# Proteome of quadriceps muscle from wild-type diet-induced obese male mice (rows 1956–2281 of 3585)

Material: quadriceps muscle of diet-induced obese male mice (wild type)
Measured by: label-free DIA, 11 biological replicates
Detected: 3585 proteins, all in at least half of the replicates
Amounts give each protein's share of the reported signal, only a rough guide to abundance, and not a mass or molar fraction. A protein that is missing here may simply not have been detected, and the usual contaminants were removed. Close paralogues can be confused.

Hsph1 (Heat shock protein 105 kDa): 14 ppm; Celf2 (CUGBP Elav-like family member 2): 14 ppm, seen in 9 of 11; Ap4b1 (AP-4 complex subunit beta-1): 14 ppm, seen in 10 of 11; Fam50a (Protein FAM50A): 14 ppm, seen in 8 of 11; Gda (Guanine deaminase): 14 ppm; Mrps16 (Small ribosomal subunit protein bS16m): 14 ppm, seen in 7 of 11; Pgm3 (Phosphoacetylglucosamine mutase): 14 ppm; Sec62 (Translocation protein SEC62): 14 ppm, seen in 8 of 11; Pip4k2b (Phosphatidylinositol 5-phosphate 4-kinase type-2 beta): 14 ppm, seen in 8 of 11; Setd3 (Actin-histidine N-methyltransferase): 14 ppm; Gfus (GDP-L-fucose synthase): 14 ppm, seen in 10 of 11; Ccdc85a (Coiled-coil domain-containing protein 85A): 14 ppm, seen in 8 of 11.
Arhgap17 (Rho GTPase-activating protein 17): 14 ppm, seen in 10 of 11; Gns (N-acetylglucosamine-6-sulfatase): 14 ppm; Naa25 (N-alpha-acetyltransferase 25, NatB auxiliary subunit): 14 ppm, seen in 10 of 11; Mrpl57 (Large ribosomal subunit protein mL63): 14 ppm, seen in 9 of 11; Alkbh3 (Alpha-ketoglutarate-dependent dioxygenase alkB homolog 3): 14 ppm, seen in 7 of 11; Pdap1 (28 kDa heat- and acid-stable phosphoprotein): 14 ppm, seen in 9 of 11; Mat1a (S-adenosylmethionine synthase isoform type-1): 14 ppm; Mrpl27 (Large ribosomal subunit protein bL27m): 14 ppm; Ppp3r1 (Calcineurin subunit B type 1): 14 ppm; Dnajb2 (DnaJ homolog subfamily B member 2): 14 ppm; G6pdx (Glucose-6-phosphate 1-dehydrogenase X): 14 ppm, seen in 8 of 11; Srsf7 (Serine/arginine-rich splicing factor 7): 14 ppm, seen in 8 of 11.
Ppp2r5e (Serine/threonine-protein phosphatase 2A 56 kDa regulatory subunit epsilon isoform): 14 ppm, seen in 10 of 11; Aktip (AKT-interacting protein): 14 ppm, seen in 10 of 11; Adam10 (Disintegrin and metalloproteinase domain-containing protein 10): 14 ppm; Ssr4 (Translocon-associated protein subunit delta): 14 ppm; Mterf2 (Transcription termination factor 2, mitochondrial): 14 ppm, seen in 7 of 11; Rab3gap1 (Rab3 GTPase-activating protein catalytic subunit): 14 ppm; Timm8a1 (Mitochondrial import inner membrane translocase subunit Tim8 A): 14 ppm, seen in 10 of 11; MGI:1919494 (Protein C19orf12 homolog): 14 ppm, seen in 6 of 11; Pik3r1 (Phosphatidylinositol 3-kinase regulatory subunit alpha): 14 ppm, seen in 9 of 11; Ace (Angiotensin-converting enzyme): 14 ppm, seen in 10 of 11; Gabarapl1 (Gamma-aminobutyric acid receptor-associated protein-like 1): 14 ppm; Afg3l1 (Mitochondrial inner membrane m-AAA protease component AFG3L1): 14 ppm.
Mrpl32 (Large ribosomal subunit protein bL32m): 14 ppm; Pklr (Isoform of P53657, Pyruvate kinase): 14 ppm, seen in 10 of 11; Arfgap1 (ADP-ribosylation factor GTPase-activating protein 1): 14 ppm, seen in 10 of 11; Clptm1l (Lipid scramblase CLPTM1L): 14 ppm, seen in 8 of 11; Gm4756 (Predicted gene 4756): 14 ppm, seen in 6 of 11; Mfge8 (Lactadherin): 14 ppm, seen in 8 of 11; Asb14 (Ankyrin repeat and SOCS box protein 14): 14 ppm, seen in 10 of 11; Ctbp1 (C-terminal-binding protein 1): 14 ppm, seen in 9 of 11; Mrps23 (Small ribosomal subunit protein mS23): 14 ppm, seen in 10 of 11; Psmd10 (26S proteasome non-ATPase regulatory subunit 10): 14 ppm; Ckap5 (Cytoskeleton-associated protein 5): 14 ppm; Cox17 (Cytochrome c oxidase copper chaperone): 14 ppm.
Trim55 (Tripartite motif-containing 55): 14 ppm, seen in 6 of 11; Lasp1 (LIM and SH3 domain protein 1): 14 ppm; Mapk10 (Isoform of Q61831, Mitogen-activated protein kinase): 14 ppm, seen in 9 of 11; Aifm2 (Ferroptosis suppressor protein 1): 14 ppm, seen in 10 of 11; Pgm5 (Phosphoglucomutase-like protein 5): 14 ppm, seen in 8 of 11; Itih1 (Inter-alpha-trypsin inhibitor heavy chain H1): 14 ppm, seen in 10 of 11; Angptl7 (Angiopoietin-related protein 7): 14 ppm, seen in 7 of 11; Acox1 (Peroxisomal acyl-coenzyme A oxidase 1): 14 ppm, seen in 10 of 11; Fkbp5 (Peptidyl-prolyl cis-trans isomerase FKBP5): 14 ppm, seen in 10 of 11; Vps26a (Vacuolar protein sorting-associated protein 26A): 14 ppm; Dnajc7 (DnaJ homolog subfamily C member 7): 13 ppm, seen in 10 of 11; Crk (Adapter molecule crk): 13 ppm, seen in 10 of 11.
Slc3a2 (Amino acid transporter heavy chain SLC3A2): 13 ppm; Ppm1f (Protein phosphatase 1F): 13 ppm, seen in 9 of 11; Samd4a (Protein Smaug homolog 1): 13 ppm, seen in 9 of 11; Pacs2 (Phosphofurin acidic cluster sorting protein 2): 13 ppm, seen in 9 of 11; Ccar1 (Cell division cycle and apoptosis regulator protein 1): 13 ppm, seen in 10 of 11; Ndrg1 (Protein NDRG1): 13 ppm; Trip12 (E3 ubiquitin-protein ligase TRIP12): 13 ppm, seen in 10 of 11; Mtx1 (Metaxin-1): 13 ppm, seen in 8 of 11; Pgrmc2 (Membrane-associated progesterone receptor component 2): 13 ppm, seen in 9 of 11; Skic8 (Superkiller complex protein 8): 13 ppm, seen in 10 of 11; Atp6v0d1 (V-type proton ATPase subunit d 1): 13 ppm, seen in 9 of 11; Flot2 (Flotillin-2): 13 ppm.
Usp19 (Ubiquitin carboxyl-terminal hydrolase 19): 13 ppm, seen in 10 of 11; Wwp1 (NEDD4-like E3 ubiquitin-protein ligase WWP1): 13 ppm, seen in 9 of 11; Rab1a (Ras-related protein Rab-1A): 13 ppm, seen in 9 of 11; Eif4h (Eukaryotic translation initiation factor 4H): 13 ppm, seen in 9 of 11; Mrpl1 (Large ribosomal subunit protein uL1m): 13 ppm; Tmem65 (Transmembrane protein 65): 13 ppm, seen in 8 of 11; Perm1 (PGC-1 and ERR-induced regulator in muscle protein 1): 13 ppm, seen in 10 of 11; Emc1 (ER membrane protein complex subunit 1): 13 ppm, seen in 10 of 11; Lzic (Protein LZIC): 13 ppm, seen in 8 of 11; Ddt (D-dopachrome decarboxylase): 13 ppm; Sec61b (Protein transport protein Sec61 subunit beta): 13 ppm, seen in 9 of 11; Clic4 (Chloride intracellular channel protein 4): 13 ppm.
Atp6v1c1 (V-type proton ATPase subunit C 1): 13 ppm; Rragd (Ras-related GTP-binding protein D): 13 ppm; Supv3l1 (ATP-dependent RNA helicase SUPV3L1, mitochondrial): 13 ppm, seen in 10 of 11; Stx4 (Syntaxin-4): 13 ppm, seen in 7 of 11; Hax1 (HCLS1-associated protein X-1): 13 ppm, seen in 8 of 11; Ksr1 (Kinase suppressor of Ras 1): 13 ppm, seen in 9 of 11; Lhpp (Phospholysine phosphohistidine inorganic pyrophosphate phosphatase): 13 ppm; Epb41 (Protein 4.1): 13 ppm; Slc35b1 (Solute carrier family 35 member B1): 13 ppm, seen in 8 of 11; Strn3 (Striatin-3): 13 ppm, seen in 7 of 11; Rab12 (Ras-related protein Rab-12): 13 ppm, seen in 9 of 11; Rps28 (Small ribosomal subunit protein eS28): 13 ppm.
Dpysl3 (Dihydropyrimidinase-related protein 3): 13 ppm, seen in 10 of 11; Ntmt1 (N-terminal Xaa-Pro-Lys N-methyltransferase 1): 13 ppm, seen in 7 of 11; Cyp27a1 (Sterol 26-hydroxylase, mitochondrial): 13 ppm, seen in 10 of 11; Myg1 (MYG1 exonuclease): 13 ppm, seen in 10 of 11; Nefh (Neurofilament heavy polypeptide): 13 ppm; Tnmd (Tenomodulin): 13 ppm, seen in 7 of 11; Abhd14b (Isoform of Q8VCR7, AB hydrolase-1 domain-containing protein): 13 ppm, seen in 10 of 11; Faf1 (FAS-associated factor 1): 13 ppm, seen in 10 of 11; Nmt1 (Glycylpeptide N-tetradecanoyltransferase 1): 13 ppm; Syap1 (Synapse-associated protein 1): 13 ppm, seen in 9 of 11; Tst (Thiosulfate sulfurtransferase): 13 ppm, seen in 10 of 11; Tubb3 (Tubulin beta-3 chain): 13 ppm, seen in 6 of 11.
Gpaa1 (GPI-anchor transamidase component GPAA1): 13 ppm, seen in 10 of 11; Trnt1 (CCA tRNA nucleotidyltransferase 1, mitochondrial): 13 ppm; Selenoo (Protein adenylyltransferase SelO, mitochondrial): 13 ppm, seen in 10 of 11; Mfn2 (Mitofusin-2): 13 ppm, seen in 10 of 11; Thnsl1 (Threonine synthase-like 1): 13 ppm, seen in 9 of 11; Sf3b1 (Splicing factor 3B subunit 1): 13 ppm; Ppox (Protoporphyrinogen oxidase): 13 ppm; Exoc4 (Exocyst complex component 4): 13 ppm, seen in 10 of 11; Lpp (Lipoma-preferred partner homolog): 13 ppm; Acss2 (Acetyl-coenzyme A synthetase, cytoplasmic): 13 ppm, seen in 10 of 11; Hlcs (Biotin--protein ligase): 13 ppm, seen in 9 of 11; Uba5 (Ubiquitin-like modifier-activating enzyme 5): 13 ppm, seen in 7 of 11.
Prune1 (Exopolyphosphatase PRUNE1): 13 ppm; Ghitm (Growth hormone-inducible transmembrane protein): 13 ppm, seen in 8 of 11; Ppp6r3 (Serine/threonine-protein phosphatase 6 regulatory subunit 3): 13 ppm; Atp6v0a1 (V-type proton ATPase 116 kDa subunit a 1): 13 ppm, seen in 10 of 11; Cbr3 (Carbonyl reductase [NADPH] 3): 13 ppm, seen in 7 of 11; Acsl5 (Long-chain-fatty-acid--CoA ligase 5): 13 ppm, seen in 6 of 11; Rangap1 (Ran GTPase-activating protein 1): 13 ppm; P33monox (Putative monooxygenase p33MONOX): 13 ppm; Exoc2 (Exocyst complex component 2): 13 ppm, seen in 10 of 11; Appl1 (DCC-interacting protein 13-alpha): 13 ppm; Apip (Methylthioribulose-1-phosphate dehydratase): 13 ppm; Mrpl44 (Large ribosomal subunit protein mL44): 13 ppm, seen in 8 of 11.
Comt (Catechol O-methyltransferase): 13 ppm; Kif5c (Kinesin heavy chain isoform 5C): 13 ppm; Ubqln1 (Ubiquilin-1): 13 ppm; Tm9sf3 (Transmembrane 9 superfamily member 3): 13 ppm, seen in 10 of 11; Cyfip1 (Cytoplasmic FMR1-interacting protein 1): 13 ppm, seen in 8 of 11; Etf1 (Eukaryotic peptide chain release factor subunit 1): 13 ppm; Ccdc51 (Mitochondrial potassium channel): 12 ppm, seen in 9 of 11; Sult1a1 (Isoform of P52840, Sulfotransferase): 12 ppm; Ube4a (Ubiquitin conjugation factor E4 A): 12 ppm, seen in 8 of 11; Ddx17 (Probable ATP-dependent RNA helicase DDX17): 12 ppm, seen in 8 of 11; Map2k4 (Dual specificity mitogen-activated protein kinase kinase 4): 12 ppm, seen in 8 of 11; Dhrs7b (Dehydrogenase/reductase SDR family member 7B): 12 ppm, seen in 9 of 11.
Eif5b (Eukaryotic translation initiation factor 5B): 12 ppm; Nt5c3b (7-methylguanosine phosphate-specific 5'-nucleotidase): 12 ppm, seen in 10 of 11; Apoe (Apolipoprotein E): 12 ppm, seen in 9 of 11; Mrps24 (Small ribosomal subunit protein uS3m): 12 ppm, seen in 8 of 11; Ntpcr (Cancer-related nucleoside-triphosphatase homolog): 12 ppm, seen in 10 of 11; Lgals3 (Galectin-3): 12 ppm; Ltn1 (E3 ubiquitin-protein ligase listerin): 12 ppm, seen in 10 of 11; Trappc4 (Trafficking protein particle complex subunit 4): 12 ppm, seen in 9 of 11; Guk1 (Guanylate kinase): 12 ppm, seen in 8 of 11; Stxbp3 (Syntaxin-binding protein 3): 12 ppm; Sbf1 (Myotubularin-related protein 5): 12 ppm, seen in 10 of 11; Svil (Supervillin): 12 ppm.
Slc25a1 (Tricarboxylate transport protein, mitochondrial): 12 ppm, seen in 10 of 11; Fcgrt (IgG receptor FcRn large subunit p51): 12 ppm, seen in 8 of 11; Cfi (Complement factor I): 12 ppm, seen in 10 of 11; Snupn (Snurportin-1): 12 ppm; Tor1aip1 (Torsin-1A-interacting protein 1): 12 ppm, seen in 9 of 11; Usp4 (Ubiquitin carboxyl-terminal hydrolase 4): 12 ppm; Fdx1 (Adrenodoxin, mitochondrial): 12 ppm, seen in 9 of 11; Uap1l1 (UDP-N-acetylhexosamine pyrophosphorylase-like protein 1): 12 ppm, seen in 10 of 11; Abra (Actin-binding Rho-activating protein): 12 ppm, seen in 10 of 11; Slc44a1 (Choline transporter-like protein 1): 12 ppm, seen in 9 of 11; Adhfe1 (Hydroxyacid-oxoacid transhydrogenase, mitochondrial): 12 ppm; Hnrnpf (Heterogeneous nuclear ribonucleoprotein F): 12 ppm.
Tmod3 (Tropomodulin-3): 12 ppm, seen in 7 of 11; Ctnnd1 (Catenin delta-1): 12 ppm; Hspb3 (Heat shock protein beta-3): 12 ppm, seen in 9 of 11; Prkcq (Protein kinase C theta type): 12 ppm, seen in 8 of 11; Tom1 (Target of Myb1 membrane trafficking protein): 12 ppm; Gapvd1 (GTPase-activating protein and VPS9 domain-containing protein 1): 12 ppm, seen in 10 of 11; Clint1 (Isoform of Q99KN9, Clathrin interactor 1): 12 ppm; Numa1 (Nuclear mitotic apparatus protein 1): 12 ppm; Mark2 (Serine/threonine-protein kinase MARK2): 12 ppm, seen in 9 of 11; Akt1s1 (Proline-rich AKT1 substrate 1): 12 ppm, seen in 7 of 11; Stau1 (Double-stranded RNA-binding protein Staufen homolog 1): 12 ppm, seen in 9 of 11; Ttll12 (Tubulin--tyrosine ligase-like protein 12): 12 ppm, seen in 8 of 11.
Nudt21 (Cleavage and polyadenylation specificity factor subunit 5): 12 ppm, seen in 6 of 11; Ambp (Protein AMBP): 12 ppm; Pnpla8 (Calcium-independent phospholipase A2-gamma): 12 ppm; Klc1 (Isoform of O88447, Kinesin light chain): 12 ppm, seen in 9 of 11; Prpf19 (Pre-mRNA-processing factor 19): 12 ppm, seen in 10 of 11; Ubr3 (E3 ubiquitin-protein ligase UBR3): 12 ppm; Arf4 (ADP-ribosylation factor 4): 12 ppm, seen in 8 of 11; Fmo1 (Flavin-containing monooxygenase 1): 12 ppm, seen in 8 of 11; Pcnt (Isoform of P48725, PACT_coil_coil domain-containing protein): 12 ppm, seen in 8 of 11; Aox1 (Aldehyde oxidase 1): 12 ppm, seen in 10 of 11; Grpel1 (GrpE protein homolog 1, mitochondrial): 12 ppm; Ddah2 (Putative hydrolase DDAH2): 12 ppm, seen in 10 of 11.
Gbp6 (Guanylate-binding protein 6): 12 ppm, seen in 10 of 11; Prmt5 (Isoform of Q8CIG8, Protein arginine N-methyltransferase 5): 12 ppm; Cald1 (Isoform of E9QA15, Caldesmon 1): 12 ppm; Clasp1 (CLIP-associating protein 1): 12 ppm; Srp68 (Signal recognition particle subunit SRP68): 12 ppm, seen in 10 of 11; Paox (Peroxisomal N(1)-acetyl-spermine/spermidine oxidase): 12 ppm, seen in 8 of 11; Vta1 (Vacuolar protein sorting-associated protein VTA1 homolog): 12 ppm, seen in 8 of 11; Srgap2 (SLIT-ROBO Rho GTPase-activating protein 2): 12 ppm, seen in 10 of 11; Plin3 (Perilipin-3): 12 ppm, seen in 9 of 11; Galt (Galactose-1-phosphate uridylyltransferase): 12 ppm; Tkfc (Triokinase/FMN cyclase): 12 ppm, seen in 10 of 11; Ap1b1 (AP-1 complex subunit beta-1): 12 ppm, seen in 9 of 11.
Asl (Argininosuccinate lyase): 12 ppm, seen in 10 of 11; Mybbp1a (Myb-binding protein 1A): 12 ppm; Nudt2 (Bis(5'-nucleosyl)-tetraphosphatase [asymmetrical]): 12 ppm; Stx17 (Syntaxin-17): 12 ppm, seen in 9 of 11; Golt1b (Vesicle transport protein GOT1B): 12 ppm, seen in 6 of 11; Ap2a2 (AP-2 complex subunit alpha-2): 12 ppm; S100a1 (Isoform of P56565, Protein S100): 12 ppm; C2cd2 (C2 domain-containing protein 2): 12 ppm, seen in 10 of 11; Cask (Peripheral plasma membrane protein CASK): 12 ppm, seen in 9 of 11; Rad23b (UV excision repair protein RAD23 homolog B): 12 ppm, seen in 9 of 11; Pelo (Protein pelota homolog): 12 ppm; Hdhd3 (Haloacid dehalogenase-like hydrolase domain-containing protein 3): 12 ppm, seen in 10 of 11.
Cops5 (COP9 signalosome complex subunit 5): 12 ppm; Prpf6 (Pre-mRNA-processing factor 6): 12 ppm, seen in 9 of 11; Apex1 (DNA repair nuclease/redox regulator APEX1): 12 ppm, seen in 10 of 11; Micos13 (MICOS complex subunit MIC13): 12 ppm, seen in 9 of 11; Eif4b (Eukaryotic translation initiation factor 4B): 12 ppm; Ywhaq (14-3-3 protein theta): 11 ppm; Trappc11 (Trafficking protein particle complex subunit 11): 11 ppm, seen in 9 of 11; Npm1 (Nucleophosmin): 11 ppm; Mospd1 (Motile sperm domain-containing protein 1): 11 ppm, seen in 6 of 11; Ufsp2 (Ufm1-specific protease 2): 11 ppm; Nsdhl (Sterol-4-alpha-carboxylate 3-dehydrogenase, decarboxylating): 11 ppm, seen in 7 of 11; Fam98c (Family with sequence similarity 98, member C): 11 ppm, seen in 8 of 11.
Ube2i (SUMO-conjugating enzyme UBC9): 11 ppm; Aplp2 (Isoform of Q06335, Amyloid-like protein 2): 11 ppm; Clec3b (Tetranectin): 11 ppm, seen in 8 of 11; Coasy (Bifunctional coenzyme A synthase): 11 ppm, seen in 7 of 11; Ppic (Peptidyl-prolyl cis-trans isomerase C): 11 ppm, seen in 7 of 11; Inhca (Inhibitor of carbonic anhydrase): 11 ppm; Poglut1 (Protein O-glucosyltransferase 1): 11 ppm; Pfdn6 (Prefoldin subunit 6): 11 ppm; Senp8 (Sentrin-specific protease 8): 11 ppm, seen in 8 of 11; Lnpk (Endoplasmic reticulum junction formation protein lunapark): 11 ppm, seen in 9 of 11; Lrp1 (Prolow-density lipoprotein receptor-related protein 1): 11 ppm; Csnk2b (Casein kinase II subunit beta): 11 ppm, seen in 9 of 11.
Ralgapb (Ral GTPase-activating protein subunit beta): 11 ppm, seen in 6 of 11; Rps5 (Small ribosomal subunit protein uS7): 11 ppm; Rheb (GTP-binding protein Rheb): 11 ppm, seen in 9 of 11; Hsdl1 (Inactive hydroxysteroid dehydrogenase-like protein 1): 11 ppm, seen in 9 of 11; Smc1a (Structural maintenance of chromosomes protein 1A): 11 ppm; Pdia6 (Protein disulfide-isomerase A6): 11 ppm, seen in 9 of 11; Pex19 (Peroxisomal biogenesis factor 19): 11 ppm, seen in 10 of 11; Stt3a (Dolichyl-diphosphooligosaccharide--protein glycosyltransferase subunit STT3A): 11 ppm, seen in 9 of 11; Nck2 (Cytoplasmic protein NCK2): 11 ppm, seen in 7 of 11; Ces1f (Carboxylesterase 1F): 11 ppm, seen in 7 of 11; F12 (Coagulation factor XII): 11 ppm, seen in 8 of 11; Mrpl12 (Large ribosomal subunit protein bL12m): 11 ppm.
Sec61a2 (Protein transport protein Sec61 subunit alpha isoform 2): 11 ppm, seen in 9 of 11; Thyn1 (Thymocyte nuclear protein 1): 11 ppm, seen in 8 of 11; Mtap (S-methyl-5'-thioadenosine phosphorylase): 11 ppm, seen in 9 of 11; Celf1 (CUGBP Elav-like family member 1): 11 ppm, seen in 9 of 11; Rbm14 (RNA-binding protein 14): 11 ppm, seen in 9 of 11; Tfeb (Transcription factor EB): 11 ppm; Acss3 (Acyl-CoA synthetase short-chain family member 3, mitochondrial): 11 ppm, seen in 9 of 11; Armc1 (Armadillo repeat-containing protein 1): 11 ppm, seen in 8 of 11; Lars2 (Probable leucine--tRNA ligase, mitochondrial): 11 ppm; Picalm (Phosphatidylinositol-binding clathrin assembly protein): 11 ppm; Rps27 (Small ribosomal subunit protein eS27): 11 ppm, seen in 10 of 11; Ablim1 (Isoform of Q8K4G5, Actin-binding LIM protein 1): 11 ppm, seen in 10 of 11.
Rabggta (Geranylgeranyl transferase type-2 subunit alpha): 11 ppm, seen in 10 of 11; Clic1 (Chloride intracellular channel protein 1): 11 ppm, seen in 10 of 11; Usp7 (Isoform of Q6A4J8, Ubiquitin carboxyl-terminal hydrolase 7): 11 ppm; Emd (Emerin): 11 ppm, seen in 9 of 11; Vps51 (Vacuolar protein sorting-associated protein 51 homolog): 11 ppm; Smyd3 (Histone-lysine N-methyltransferase SMYD3): 11 ppm, seen in 7 of 11; Timm13 (Mitochondrial import inner membrane translocase subunit Tim13): 11 ppm; Mrpl33 (Large ribosomal subunit protein bL33m): 11 ppm; Lgmn (Legumain): 11 ppm, seen in 8 of 11; Ptcd3 (Small ribosomal subunit protein mS39): 11 ppm, seen in 10 of 11; Cd93 (Complement component C1q receptor): 11 ppm, seen in 7 of 11; Parp1 (Isoform of P11103, Poly): 11 ppm.
Pls1 (Plastin-1): 11 ppm, seen in 7 of 11; Fmo2 (Dimethylaniline monooxygenase [N-oxide-forming] 2): 11 ppm, seen in 8 of 11; Yme1l1 (ATP-dependent zinc metalloprotease YME1L1): 11 ppm, seen in 7 of 11; Entpd2 (Ectonucleoside triphosphate diphosphohydrolase 2): 11 ppm, seen in 6 of 11; Gatc (Glutamyl-tRNA(Gln) amidotransferase subunit C, mitochondrial): 11 ppm, seen in 6 of 11; Snx9 (Sorting nexin-9): 11 ppm; Oxsm (3-oxoacyl-[acyl-carrier-protein] synthase, mitochondrial): 11 ppm, seen in 8 of 11; Cdc42bpb (Serine/threonine-protein kinase MRCK beta): 11 ppm, seen in 10 of 11; Tmx2 (Thioredoxin-related transmembrane protein 2): 11 ppm; Rap1gds1 (Rap1 GTPase-GDP dissociation stimulator 1): 11 ppm; Vps13a (Intermembrane lipid transfer protein VPS13A): 11 ppm; Azgp1 (Zinc-alpha-2-glycoprotein): 11 ppm, seen in 8 of 11.
Snrpd3 (Small nuclear ribonucleoprotein Sm D3): 11 ppm, seen in 10 of 11; Ece1 (Endothelin-converting enzyme 1): 11 ppm, seen in 10 of 11; Mylk (Myosin light chain kinase, smooth muscle): 11 ppm; Snap29 (Synaptosomal-associated protein 29): 11 ppm, seen in 9 of 11; Ptk2 (Isoform of P34152, Non-specific protein-tyrosine kinase): 11 ppm, seen in 7 of 11; Atg12 (Ubiquitin-like protein ATG12): 11 ppm; Ppp3cc (Serine/threonine-protein phosphatase 2B catalytic subunit gamma isoform): 11 ppm, seen in 7 of 11; Cd9 (CD9 antigen): 11 ppm, seen in 8 of 11; Stt3b (Dolichyl-diphosphooligosaccharide--protein glycosyltransferase subunit STT3B): 11 ppm, seen in 9 of 11; Psma4 (Proteasome subunit alpha type-4): 11 ppm, seen in 9 of 11; Rpl31 (Large ribosomal subunit protein eL31): 11 ppm, seen in 8 of 11; Usp13 (Ubiquitin carboxyl-terminal hydrolase 13): 11 ppm, seen in 7 of 11.
Ssbp1 (Single-stranded DNA-binding protein, mitochondrial): 11 ppm, seen in 10 of 11; Cfh (Complement factor H): 11 ppm; Alg2 (Alpha-1,3/1,6-mannosyltransferase ALG2): 11 ppm; Klc2 (Isoform of O88448, Kinesin light chain): 11 ppm; Magt1 (Dolichyl-diphosphooligosaccharide--protein glycosyltransferase subunit MAGT1): 11 ppm, seen in 8 of 11; Uox (Uricase): 11 ppm, seen in 10 of 11; Dym (Dymeclin): 11 ppm, seen in 6 of 11; Fkbp4 (Peptidyl-prolyl cis-trans isomerase FKBP4): 11 ppm; Ube3c (Ubiquitin-protein ligase E3C): 11 ppm, seen in 7 of 11; Adi1 (Acireductone dioxygenase): 10 ppm, seen in 10 of 11; Wbp2 (WW domain-binding protein 2): 10 ppm, seen in 8 of 11; Scfd1 (Sec1 family domain-containing protein 1): 10 ppm, seen in 9 of 11.
Mob1b (MOB kinase activator 1B): 10 ppm; Nudt13 (NAD(P)H pyrophosphatase NUDT13, mitochondrial): 10 ppm, seen in 9 of 11; Eefsec (Selenocysteine-specific elongation factor): 10 ppm, seen in 10 of 11; Mrps18b (Small ribosomal subunit protein mS40): 10 ppm; Emc3 (ER membrane protein complex subunit 3): 10 ppm, seen in 7 of 11; Nif3l1 (NIF3-like protein 1): 10 ppm, seen in 8 of 11; Dst (Isoform of Q91ZU6, Dystonin): 10 ppm; Ccdc91 (Coiled-coil domain-containing protein 91): 10 ppm, seen in 7 of 11; Tomm40 (Mitochondrial import receptor subunit TOM40 homolog): 10 ppm, seen in 9 of 11; Bcl2l13 (Bcl-2-like protein 13): 10 ppm, seen in 10 of 11; Igfbp5 (Insulin-like growth factor-binding protein 5): 10 ppm, seen in 7 of 11; Prkaa1 (5'-AMP-activated protein kinase catalytic subunit alpha-1): 10 ppm, seen in 9 of 11.
Cdipt (CDP-diacylglycerol--inositol 3-phosphatidyltransferase): 10 ppm, seen in 6 of 11; Luc7l2 (Putative RNA-binding protein Luc7-like 2): 10 ppm.